RMDN1 (Regulator of microtubule dynamics protein 1) in Homo sapiens (entries 1 to 260 of 782)

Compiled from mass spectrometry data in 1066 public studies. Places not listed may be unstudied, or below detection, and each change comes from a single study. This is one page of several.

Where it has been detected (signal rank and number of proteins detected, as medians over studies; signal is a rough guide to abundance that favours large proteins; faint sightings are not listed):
• HFF-1 cells (Homo sapiens with Monkeypox virus): rank 400 of 3000 (1 study)
• cultured adipocytes: rank 630 of 6000 (1 study)
• mammary epithelial and breast cancer cell lines: rank 630 of 4300 (1 study)
• right atrial appendage: rank 650 of 3900 (1 study)
• Panc 10.05 cells: rank 810 of 5500 (1 study)
• occipital artery: rank 730 of 4200 (1 study)
• H1299 cells: rank 970 of 7300 (3 studies, 780 to 1700)
• proximal tubular epithelial cells: rank 930 of 6400 (1 study)
• jejunal enterocytes: rank 920 of 6200 (1 study)
• HCC1937 cells: rank 770 of 4100 (1 study)
• cancer-associated fibroblasts: rank 990 of 6700 (2 studies, 940 to 1000)
• right atrium: rank 880 of 5200 (2 studies, 860 to 900)
• T47D cells: rank 800 of 4300 (8 studies, middle half 660 to 930)
• temporal artery: rank 800 of 4200 (1 study)
• Hs 578T cells: rank 940 of 5600 (2 studies, 860 to 1000)
• HPAC cells: rank 980 of 6100 (1 study)
• LNCaP AI cells: rank 1000 of 6700 (1 study)
• HFFF-TERT fibroblasts (Homo sapiens with human cytomegalovirus): rank 970 of 5800 (1 study)
• MCF7 and T47D cells: rank 1100 of 7400 (1 study)
• left ventricle: rank 930 of 5000 (5 studies, 660 to 1500)
• BT-474 cells: rank 1000 of 5800 (4 studies, 870 to 1100)
• NUGC-4 cells: rank 660 of 2300 (1 study)
• MEL202 R625G-DEG cells: rank 1200 of 7900 (1 study)
• NCI-H660 cells: rank 1300 of 9500 (1 study)
• SW1463 cells: rank 1300 of 8600 (1 study)
• left atrium: rank 1000 of 5300 (1 study)
• valve interstitial cells: rank 1200 of 7600 (1 study)
• interventricular septum: rank 1000 of 5400 (1 study)
• prostate tumor orthograft (Homo sapiens with Mus musculus): rank 780 of 3000 (1 study)
• N/TERT-1 keratinocytes: rank 1200 of 6900 (1 study)
• honeycomb cyst airway: rank 860 of 3500 (1 study)
• pericytes: rank 1200 of 6500 (1 study)
• left ventricle myocardium: rank 760 of 2700 (3 studies, 320 to 1100)
• bladder cancer cell lines: rank 1000 of 4900 (1 study)
• LNCaP cells: rank 1100 of 5000 (8 studies, middle half 830 to 1600)
• A431 cells: rank 1300 of 7900 (3 studies, 1100 to 1600)
• retinal pigment epithelium: rank 1300 of 7100 (1 study)
• HLE-B3 cells: rank 1000 of 4600 (1 study)
• THP-1 macrophages (Homo sapiens with Vaccinia virus): rank 1300 of 7200 (1 study)
• testis: rank 1200 of 5700 (1 study)
• iPSC-derived astrocytes: rank 1300 of 6800 (4 studies, 660 to 2000)
• LP-1 cells: rank 1400 of 8100 (1 study)
• mammary xenograft tumor (Homo sapiens with Mus musculus): rank 1400 of 8100 (1 study)
• MV4-11 cells: rank 1300 of 6700 (5 studies, 980 to 2400)
• cardiac organoids: rank 1200 of 5200 (2 studies, 900 to 1500)
• MOLM-13 cells: rank 1400 of 7600 (2 studies, 1000 to 1900)
• MCF7 cells: rank 1100 of 4600 (33 studies, middle half 890 to 1400)
• lymphoma cell lines: rank 1600 of 9100 (1 study)
• AML cells: rank 1300 of 5800 (4 studies, 1200 to 2900)
• mobilized peripheral blood CD34+ cells: rank 1500 of 8300 (1 study)
• pericytes (Homo sapiens with Severe acute respiratory syndrome coronavirus 2): rank 1400 of 6500 (1 study)
• leukemic stem/progenitor cells: rank 1500 of 7800 (1 study)
• pericytes (Homo sapiens with Human immunodeficiency virus 1 with Severe acute respiratory syndrome coronavirus 2): rank 1400 of 6500 (1 study)
• heart: rank 890 of 2800 (5 studies, 470 to 1100)
• VM-Cub-1 cells: rank 830 of 2400 (1 study)
• heart left ventricle: rank 950 of 3100 (5 studies, 750 to 1000)
• LM2 cells: rank 1500 of 7400 (1 study)
• astrocytes: rank 1300 of 5600 (1 study)
• jejunal mucosa: rank 1400 of 6400 (1 study)
• H1792 cells: rank 930 of 2900 (1 study)
• CD4+ CAR-T cells: rank 1200 of 5100 (1 study)
• synovial membrane: rank 1500 of 7000 (1 study)
• T24 cells: rank 1600 of 7700 (2 studies, 1100 to 2000)
• low-grade serous ovarian carcinoma cell lines: rank 1300 of 5500 (1 study)
• HFFF-TERT fibroblasts: rank 1500 of 6900 (2 studies, 670 to 2300)
• fibroblasts (Homo sapiens with Murine respirovirus): rank 1500 of 7300 (1 study)
• WI-38 cells: rank 910 of 2500 (1 study)
• iPSC-derived microglia: rank 1500 of 6500 (3 studies, 1200 to 1700)
• HFFF-TERT fibroblasts (Homo sapiens with Vaccinia virus): rank 1500 of 6900 (2 studies, 690 to 2300)
• gingival epithelial cells: rank 610 of 1100 (1 study)
• RD cells: rank 1600 of 7700 (2 studies, 1500 to 1700)
• right ventricle myocardium: rank 940 of 2600 (1 study)
• HSMM-C3 cells: rank 1200 of 4100 (1 study)
• RH36 cells: rank 1200 of 4300 (1 study)
• astrocytes (Homo sapiens with Human immunodeficiency virus 1 with Severe acute respiratory syndrome coronavirus 2): rank 1400 of 5600 (1 study)
• SK-N-SH cells (Homo sapiens with Severe acute respiratory syndrome coronavirus 2): rank 1300 of 4600 (1 study)
• soleus muscle: rank 1300 of 4700 (2 studies, 1100 to 1500)
• CD4+ T cells: rank 1700 of 7700 (2 studies, 890 to 2400)
• brown adipocytes: rank 1100 of 3100 (1 study)
• iPSC-derived retinal pigment epithelium: rank 1700 of 7600 (1 study)
• patient-derived tumoroids: rank 1600 of 6600 (1 study)
• WM239A cells: rank 1600 of 7200 (1 study)
• SCC61 cells: rank 1100 of 3300 (1 study)
• primary hepatocytes: rank 1500 of 5400 (2 studies, 1300 to 1600)
• AsPC-1 cells: rank 1300 of 4000 (3 studies, 1000 to 2200)
• 1321N1 cells: rank 2100 of 11000 (1 study)
• MDA-MB-231-LM2 cells: rank 1500 of 5600 (1 study)
• PC-3 cells: rank 1500 of 5800 (10 studies, middle half 1400 to 1700)
• articular chondrocytes: rank 1700 of 7200 (1 study)
• SK-MEL-147 cells: rank 1800 of 8000 (1 study)
• differentiated neural progenitor cells: rank 1600 of 5900 (1 study)
• astrocytes (Homo sapiens with Severe acute respiratory syndrome coronavirus 2): rank 1500 of 5600 (1 study)
• ERα-CALUX cells: rank 1400 of 4700 (1 study)
• skin tumor: rank 1600 of 6500 (1 study)
• pancreatic ductal adenocarcinoma xenograft (Homo sapiens with Mus musculus): rank 1100 of 2800 (1 study)
• coronary artery smooth muscle cells: rank 1200 of 3600 (2 studies, 1100 to 1400)
• acute myeloid leukemia cells: rank 1300 of 4300 (1 study)
• KM12SM cells: rank 1700 of 6700 (1 study)
• SUM159PT cells: rank 1500 of 5600 (5 studies, 1300 to 2500)
• BLM cells: rank 1800 of 7700 (1 study)
• EGI-1 cells: rank 1600 of 5800 (1 study)
• BE(2)-C cells: rank 1800 of 7400 (1 study)
• adipocytes: rank 1300 of 3700 (2 studies, 710 to 1800)
• OVCAR-3 cells: rank 1900 of 8700 (2 studies, 1600 to 2200)
• BJ fibroblasts: rank 1000 of 2500 (1 study)
• U-87 MG cells: rank 1900 of 7900 (2 studies, 1400 to 2300)
• RKO cells: rank 1600 of 5900 (7 studies, 520 to 2200)
• 22Rv1 cells: rank 1500 of 5200 (7 studies, 1100 to 2400)
• HFF-1 cells: rank 1400 of 4700 (4 studies, 450 to 1800)
• HaCaT cells (Homo sapiens with Human alphaherpesvirus 1): rank 1600 of 5800 (1 study)
• HBLAK cells: rank 1000 of 2400 (1 study)
• MCF7-TR cells: rank 1200 of 3100 (1 study)
• renal proximal tubular epithelial cells: rank 1800 of 7500 (1 study)
• SGBS preadipocytes: rank 1100 of 2600 (1 study)
• 1BR3-hTERT cells: rank 1800 of 7400 (1 study)
• MAST109 cells: rank 2000 of 8700 (1 study)
• HMC3 cells: rank 1900 of 8100 (2 studies, 1900 to 2000)
• SU.86.86 cells: rank 1900 of 7900 (1 study)
• renal proximal tubular epithelial cells (Homo sapiens with BK polyomavirus): rank 1900 of 7500 (1 study)
• HT-1080 cells: rank 1500 of 5000 (5 studies, 1200 to 2100)
• iPSC-derived cardiomyocytes: rank 1500 of 4600 (6 studies, 670 to 2800)
• ovarian clear cell carcinoma cells: rank 1700 of 6100 (1 study)
• cultured breast cell line: rank 1800 of 6900 (1 study)
• JHOC-5 cells: rank 1800 of 6900 (2 studies, 1200 to 2400)
• SW1710 cells: rank 1100 of 2500 (1 study)
• cardiac microtissue: rank 1300 of 3300 (1 study)
• CuFi-5 cells: rank 1300 of 3700 (1 study)
• HFFF2 cells: rank 1800 of 6700 (1 study)
• NCI-H1568 cells: rank 1900 of 7200 (1 study)
• left atrial appendage: rank 1000 of 2200 (1 study)
• HFFF-TERT fibroblasts (Homo sapiens with Human betaherpesvirus 5): rank 1900 of 7000 (2 studies, 1600 to 2100)
• granulosa cells: rank 1400 of 4000 (4 studies, 1100 to 2200)
• cancer cell lines: rank 1900 of 6900 (2 studies, 1200 to 2500)
• neural stem cells: rank 2100 of 8400 (2 studies, 1900 to 2300)
• UPMD2 cells: rank 1300 of 3200 (1 study)
• Patu-T cells: rank 1200 of 2800 (1 study)
• pancreatic duct-like organoids: rank 1600 of 5200 (2 studies, 1500 to 1800)
• H441 cells: rank 2000 of 7600 (3 studies, 1200 to 2300)
• osteoblasts: rank 1900 of 7100 (1 study)
• MRC-5 cells (Homo sapiens with Simian adenovirus Y25 with Severe acute respiratory syndrome coronavirus 2): rank 1800 of 5900 (1 study)
• U2OS cells: rank 1600 of 5000 (19 studies, middle half 1400 to 2100)
• H1688 cells: rank 1100 of 2200 (1 study)
• SQ20B cells: rank 1300 of 3200 (1 study)
• Mast97 cells: rank 2100 of 8700 (1 study)
• OVCAR-8 cells: rank 1800 of 6300 (2 studies, 1600 to 2000)
• THP-1 macrophages: rank 1600 of 4800 (8 studies, middle half 1400 to 2000)
• NCI-H1975 cells: rank 2100 of 7900 (1 study)
• bone marrow mesenchymal stromal cells: rank 1600 of 4800 (2 studies, 1000 to 2200)
• DKFZ-BT40 cells: rank 1700 of 5600 (1 study)
• KCNR cells: rank 2200 of 8700 (1 study)
• HaCaT cells: rank 1500 of 3900 (7 studies, 850 to 1900)
• Flp-In T-REx 293 cells: rank 2100 of 8300 (1 study)
• peripheral blood AML blasts: rank 1700 of 5500 (1 study)
• skin fibroblasts: rank 1500 of 4400 (7 studies, 1300 to 1800)
• bone marrow stromal stem cells: rank 1400 of 3700 (1 study)
• dental pulp stem cells: rank 1500 of 4400 (1 study)
• MCF10A cells: rank 1800 of 6000 (8 studies, middle half 1500 to 2000)
• A375 cells: rank 1800 of 6000 (13 studies, middle half 1700 to 2100)
• olfactory neuroepithelial cells: rank 1300 of 2900 (1 study)
• gingival fibroblasts (Homo sapiens with Human alphaherpesvirus 1): rank 1700 of 5200 (1 study)
• HCT116 cells: rank 1700 of 5400 (32 studies, middle half 1400 to 2000)
• dermal lymphatic endothelial cells: rank 1600 of 4600 (1 study)
• KM12L4a cells: rank 1800 of 5600 (1 study)
• HPAF-II cells: rank 1400 of 3400 (2 studies, 820 to 1900)
• pancreatic tumor: rank 2100 of 8200 (2 studies, 1800 to 2500)
• fibroblasts: rank 1900 of 6800 (5 studies, 1500 to 3200)
• mesangial cells: rank 2000 of 6800 (1 study)
• subcutaneous adipose tissue: rank 1500 of 3900 (3 studies, 540 to 1500)
• induced hepatocytes: rank 1800 of 5900 (1 study)
• SK-N-SH cells: rank 1400 of 3300 (1 study)
• LS1034 cells: rank 2100 of 7900 (1 study)
• LGG275 astrocytoma cells: rank 1700 of 5300 (1 study)
• A-498 cells: rank 1700 of 5300 (2 studies, 1500 to 2000)
• GAMG cells: rank 2000 of 7000 (2 studies, 1900 to 2100)
• NCI-H292 cells: rank 1800 of 6000 (1 study)
• HFF-1 cells (Homo sapiens with Human betaherpesvirus 5): rank 1700 of 5100 (1 study)
• femoral artery: rank 1400 of 3600 (1 study)
• Merkel cell carcinoma xenograft tumor (Homo sapiens with Mus musculus): rank 2500 of 11000 (1 study)
• Ewing sarcoma xenograft tumors (Homo sapiens with Mus musculus): rank 1800 of 5600 (1 study)
• transplanted colon organoids: rank 1600 of 4700 (1 study)
• H460 cells: rank 1900 of 6500 (1 study)
• fibroblasts (Homo sapiens with human cytomegalovirus): rank 2000 of 6600 (1 study)
• double-positive cells: rank 1800 of 5800 (1 study)
• MDA-MB-415 cells: rank 1500 of 4000 (1 study)
• bone marrow plasma cells: rank 1700 of 4900 (2 studies, 1400 to 2000)
• T2 cells: rank 1700 of 4700 (1 study)
• H1975 cells: rank 1300 of 3000 (1 study)
• SK-BR-3 cells: rank 1800 of 5600 (3 studies, 350 to 1800)
• dermal fibroblasts: rank 1800 of 5300 (10 studies, middle half 1600 to 2200)
• colon goblet cells: rank 2000 of 6800 (1 study)
• NALM-6 cells: rank 2200 of 8100 (1 study)
• stem cell-derived cardiomyocyte aggregates: rank 1500 of 4000 (1 study)
• UM-UC-3 cells: rank 1600 of 4100 (2 studies, 1200 to 2000)
• SH-SY5Y cells: rank 2100 of 7500 (11 studies, middle half 1800 to 2400)
• tumor pericytes: rank 1800 of 5600 (1 study)
• cholangiocytes: rank 2100 of 7500 (1 study)
• AMO-1 cells: rank 1800 of 5300 (1 study)
• OV231 cells: rank 2100 of 7200 (1 study)
• glioblastoma cells: rank 2000 of 6400 (5 studies, 1800 to 2600)
• dermal microvascular endothelial cells: rank 2000 of 6700 (2 studies, 1600 to 2400)
• melanoma: rank 2100 of 7300 (3 studies, 2000 to 2600)
• JSQ-3 cells: rank 1400 of 3300 (1 study)
• OECM-1 cells: rank 2000 of 6700 (1 study)
• AC16 cells (Homo sapiens with Severe acute respiratory syndrome coronavirus 2): rank 1600 of 4400 (1 study)
• neurons: rank 1900 of 5800 (1 study)
• liver spheroids: rank 1900 of 5900 (1 study)
• Huh7 cells: rank 2100 of 7300 (10 studies, middle half 1900 to 2800)
• glioma stem cells: rank 2100 of 7000 (3 studies, 1200 to 2700)
• skin organoid epidermis: rank 2100 of 7100 (1 study)
• iPSC-derived neuronal cells: rank 2200 of 7600 (1 study)
• LPS141 cells: rank 2000 of 6600 (1 study)
• glioblastoma stem cells: rank 1400 of 2900 (2 studies, 1100 to 1600)
• breast tumor: rank 1400 of 3200 (5 studies, 830 to 2800)
• Tig120 fibroblasts: rank 1500 of 3500 (1 study)
• myotubes: rank 1500 of 3700 (2 studies, 1400 to 1700)
• hepatocyte-like cells: rank 1400 of 3300 (1 study)
• 1411H cells: rank 1100 of 2100 (1 study)
• intestinal organoid monolayers (Homo sapiens with microbial community): rank 2000 of 6300 (1 study)
• SK-N-SH cells (Homo sapiens with West Nile virus): rank 1400 of 3200 (1 study)
• SNU-C5 cells (Homo sapiens with Escherichia coli): rank 2400 of 9100 (1 study)
• monocyte-derived macrophages: rank 1900 of 5700 (7 studies, 980 to 2800)
• luminal progenitor cells: rank 1900 of 5800 (1 study)
• OE19 cells: rank 1500 of 3200 (1 study)
• KM12C cells: rank 2100 of 6800 (1 study)
• SW1990 cells: rank 2200 of 7000 (1 study)
• OKF6/TERT1 cells: rank 1700 of 4100 (1 study)
• HAP1 cells: rank 2200 of 7100 (11 studies, middle half 1900 to 2700)
• SNU-C5 cells: rank 2300 of 8000 (1 study)
• BT-549 cells: rank 2000 of 5900 (4 studies, 1600 to 3300)
• nasal epithelium ALI culture: rank 1700 of 4300 (1 study)
• RC-K8 cells: rank 2300 of 7800 (1 study)
• TT cells: rank 2300 of 8100 (1 study)
• bone marrow mesenchymal stem cells: rank 1900 of 5500 (2 studies, 1900 to 2000)
• microglia: rank 2200 of 7200 (1 study)
• cartilage chondrocytes: rank 1400 of 3100 (1 study)
• meningioma: rank 1200 of 2100 (1 study)
• hepatic stellate cells: rank 2100 of 6400 (1 study)
• MRC-5 cells: rank 1800 of 4700 (2 studies, 1600 to 2000)
• VCaP cells: rank 2100 of 6300 (2 studies, 1700 to 2400)
• nasal epithelium ALI culture (Homo sapiens with Severe acute respiratory syndrome coronavirus 2): rank 1700 of 4300 (1 study)
• skeletal muscle fibers: rank 1300 of 2300 (4 studies, 1000 to 1600)
• HepaRG cells: rank 1200 of 2200 (3 studies, 930 to 1300)
• SK-N-SH cells (Homo sapiens with Japanese encephalitis virus): rank 1500 of 3200 (1 study)
• lung: rank 2000 of 5800 (5 studies, 1600 to 2800)
• craniopharyngioma: rank 1600 of 3600 (1 study)
• DKFZ-BT66 cells: rank 2000 of 5700 (1 study)
• A375R cells: rank 2000 of 5600 (1 study)
• aortic smooth muscle cells: rank 1900 of 5300 (1 study)
• liver metastasis: rank 2200 of 7000 (1 study)
• iPSC-derived neurons: rank 2200 of 6900 (5 studies, 1600 to 3900)
• PEO1 cells: rank 2100 of 6300 (1 study)
• synovial fibroblasts: rank 2100 of 6000 (1 study)
• podocytes: rank 1400 of 2900 (1 study)
• iPSC-derived dopaminergic neurons: rank 2500 of 8800 (1 study)
• induced neurons: rank 2200 of 6700 (4 studies, 550 to 3600)
• A1847 cells: rank 1800 of 4400 (1 study)
• RT-112 cells: rank 1400 of 2600 (1 study)
• ABC-1 cells: rank 1500 of 3300 (1 study)
• choroid plexus organoids: rank 2100 of 6300 (1 study)
• iPSC-derived midbrain dopaminergic neurons: rank 2200 of 6800 (2 studies, 2000 to 2400)